## Lrrc4b, Leucine-rich repeat-containing protein 4B, Mus musculus

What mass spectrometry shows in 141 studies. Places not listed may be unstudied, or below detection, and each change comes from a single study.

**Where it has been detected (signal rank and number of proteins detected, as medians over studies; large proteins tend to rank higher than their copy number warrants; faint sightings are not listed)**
- cerebrospinal fluid; #230 of 1100 (7 studies, 150 to 600)
- embryo head; #1700 of 7400 (1 study)
- cultured hippocampal neurons; #1300 of 4400 (1 study)
- nucleus accumbens; #1500 of 5400 (1 study)
- hippocampal neurons; #1800 of 7300 (2 studies, 1600 to 1900)
- embryonic cerebral cortex; #1700 of 6200 (2 studies, 1500 to 1800)
- hippocampal slice culture; #940 of 1800 (1 study)
- dentate gyrus; #1400 of 3800 (2 studies, 1200 to 1700)
- cortex; #2000 of 5400 (2 studies, 1900 to 2200)
- hippocampus; #2000 of 4800 (33 studies, middle half 1500 to 2200)
- cortico-hippocampal neurons; #1800 of 3800 (1 study)
- brain; #2300 of 5700 (30 studies, middle half 1900 to 2700)
- thalamus; #2900 of 8800 (1 study)
- brainstem; #2200 of 5000 (2 studies, 1700 to 2700)
- prefrontal cortex; #2400 of 5600 (4 studies, 2000 to 2800)
- olfactory bulb; #2400 of 5200 (2 studies, 2200 to 2600)
- primary neurons; #3200 of 9200 (1 study)
- hypothalamus; #2800 of 7100 (3 studies, 2800 to 3000)
- neural retina; #2800 of 6200 (2 studies, 2100 to 3500)
- spinal cord neural stem cells; #2600 of 5400 (1 study)
- retina; #2700 of 5900 (6 studies, 950 to 3200)
- corpus callosum; #2500 of 5100 (2 studies, 2200 to 2900)
- cerebral cortex; #2500 of 5000 (11 studies, middle half 1900 to 2800)
- cortical neurons; #2900 of 6500 (4 studies, 1700 to 3300)
- striatum; #2900 of 6100 (6 studies, 2000 to 3700)
- hippocampal CA pyramidal cell layer; #2400 of 3800 (1 study)
- cortical cultures; #2600 of 4200 (1 study)
- mixed forebrain culture; #2300 of 3300 (1 study)
- cerebellum; #3200 of 6300 (6 studies, 2200 to 3800)
- spinal cord; #3000 of 5300 (2 studies, 1800 to 4100)
- cortical cultures (Mus musculus with Human alphaherpesvirus 1); #2600 of 4100 (1 study)
- spinal cord stem cell cultures; #2900 of 4900 (1 study)
- heart; #3600 of 5900 (2 studies, 2600 to 4600)
- neural stem cells; #4000 of 6500 (2 studies, 2600 to 5400)
- kidney; #5200 of 11000 (1 study)
- dorsal root ganglion; #5800 of 8800 (2 studies, 5200 to 6300)

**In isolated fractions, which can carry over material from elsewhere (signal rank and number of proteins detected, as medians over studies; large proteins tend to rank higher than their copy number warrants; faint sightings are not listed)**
- cortical cultures, culture medium (Mus musculus with Human alphaherpesvirus 1); #610 of 2600 (1 study)
- cortical cultures, culture medium; #690 of 2500 (1 study)
- brain, membranes; #940 of 3900 (3 studies, 780 to 1100)
- frontal cortex, synaptosomes; #860 of 3000 (1 study)
- cerebral cortex, synaptoneurosomes; #1800 of 8600 (1 study)
- hippocampus, synaptosomes; #1900 of 8100 (1 study)

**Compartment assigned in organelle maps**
- plasma membrane; cortical neurons, primary neurons

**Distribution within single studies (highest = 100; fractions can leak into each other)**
- brain 100, liver 39, kidney 27
- heart 100, brain 46
- dorsal spinal cord 100, dorsal root ganglion 43
- hippocampus 100, olfactory bulb 86, frontal cortex 72, septum 70, down to cerebellum 45

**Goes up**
- pexidartinib (PLX3397) microglia depletion vs untreated control — cerebrospinal fluid of 3-month-old C57BL/6J mice — 2.4-fold (n=9)
- E15.5 vs E14 — neocortex lysate of CD-1 mice — 2.2-fold (n=3)

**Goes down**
- 4 weeks vs 1 week of age — brain of C57BL/6J mice — 1.7-fold (n=9)
- A30P alpha-synuclein transgenic vs wild type, at 18 months of age — cerebrospinal fluid of mice — 1.5-fold (n=6)
- 18 months vs 3 months of age, A30P transgenic — cerebrospinal fluid of mice — 1.8-fold (n=6)

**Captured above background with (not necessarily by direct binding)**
- astrocyte TurboID pull-down vs tdTomato control pull-down, both PBS-injected — streptavidin pull-downs of biotinylated proteins from cortex of adult mice with astrocyte-specific AAV expression — 3.6-fold (n=3)
- astrocyte TurboID pull-down vs tdTomato control pull-down, both LPS-injected — streptavidin pull-downs of biotinylated proteins from cortex of adult mice with astrocyte-specific AAV expression — 4.6-fold (n=3)
- light irradiation (100 mA) vs no light — biotin-labeled proteins enriched from mouse cerebellum after in vivo photo-proximity labeling with GRID2 nanobody Nb381-DBF and labeling reagent 1 — 2.2-fold (n=2)
- light irradiation (100 mA) vs no light — biotin-labeled proteins enriched from mouse cerebellum after in vivo photo-proximity labeling with GRID2 nanobody Nb381-DBF and labeling reagent 3 (Hyd-PEG4-dBt) — 6.3-fold (n=2)
- light irradiation (50 mA) vs no light — biotin-labeled proteins enriched from mouse cerebellum after in vivo photo-proximity labeling with GRID2 nanobody Nb381-DBF and labeling reagent 3 (Hyd-PEG4-dBt) — 4.9-fold (n=2)
- PSD95 turboID vs cytosolic turboID — streptavidin pull-downs of biotinylated proteins from mouse cortical neurons — 13-fold (n=2)
- PSD95 BioID pull-down vs luciferase BioID control — BioID streptavidin pull-downs from cultured mouse cortical neurons — 2-fold (n=3)
- PSD95 intrabody-TurboID vs control TurboID, wild-type mice, 1 month — biotinylated proteins captured from hippocampal CA1 pyramidal neurons of mice — 8-fold (n=4)
- PSD95 intrabody-TurboID vs control TurboID, AppNL-G-F mice, 1 month — biotinylated proteins captured from hippocampal CA1 pyramidal neurons of mice — 7.4-fold (n=4)
- PSD95 intrabody-TurboID vs control TurboID, wild-type mice, 6 months — biotinylated proteins captured from hippocampal CA1 pyramidal neurons of mice — 9.8-fold (n=4)
- PSD95 intrabody-TurboID vs control TurboID, AppNL-G-F mice, 6 months — biotinylated proteins captured from hippocampal CA1 pyramidal neurons of mice — 8.9-fold (n=4); this study has 3 more such comparisons
- anti-IgLON5 antibody-induced IgLON5 cluster proximity labeling vs control IgG labeling — primary hippocampal neurons from wild-type neonatal mice cultured to DIV12, biotinylated by antibody-guided proximity labeling — 8.1-fold (n=4)
- PSD-targeted TurboID vs cytoplasmic TurboID — streptavidin pull-downs from somatosensory cortex of Tlx3-Cre mice (layer 5 IT neurons) — 21-fold (n=3)
- PSD-targeted TurboID vs no TurboID — streptavidin pull-downs from somatosensory cortex of Sim1-Cre mice (layer 5 PT neurons) — quantified only in Sim1 PSD (n=2)
- PSD-targeted TurboID vs cytoplasmic TurboID — streptavidin pull-downs from somatosensory cortex of Sim1-Cre mice (layer 5 PT neurons) — 16-fold (n=3)

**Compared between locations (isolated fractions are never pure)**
- isolated brain endothelial cells vs full brain tissue — Mus musculus — quantified only in Full brain (n=4)
- cerebellum vs hippocampus, males — Mus musculus synaptic membranes — 3.8-fold lower (n=4)
- cerebellum vs frontal cortex — Mus musculus — 1.6-fold lower (n=8)
- dorsal spinal cord vs dorsal root ganglia — Mus musculus — 2.3-fold higher (n=6)
- kidney vs brain — Mus musculus — 3.8-fold lower (n=2)
- liver vs brain — Mus musculus — 2.6-fold lower (n=2)

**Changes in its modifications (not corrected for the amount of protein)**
- S689 phosphorylation (P0C192): TrkC D240A;D242A knock-in vs wild type — cortex of 4-6 week-old mice — 1.4-fold higher (n=4)